**Drosophila melanogaster Ubiquitin carboxyl-terminal hydrolase 30 homolog (Usp30)**

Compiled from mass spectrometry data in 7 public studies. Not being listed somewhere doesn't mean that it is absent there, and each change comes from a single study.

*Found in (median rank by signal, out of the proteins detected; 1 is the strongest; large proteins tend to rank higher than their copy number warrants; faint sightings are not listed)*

• testis  rank 1800 of 5700 (1 study)
• head  rank 2100 of 5300 (3 studies, 2100 to 2300)
• larva  rank 2800 of 5000 (1 study)
• prepupa  rank 3800 of 6900 (1 study)

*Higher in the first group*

• P. entomophila infection (6 h) vs uninfected — dissected guts of adult male Drosophila melanogaster — 1.8× (n=5)
• P. entomophila infection (16 h) vs uninfected — dissected guts of adult male Drosophila melanogaster — 1.7× (n=5)
• Fl(2)d knockdown vs lacZ control knockdown — Drosophila S2R+ cells — 2.2× (n=4)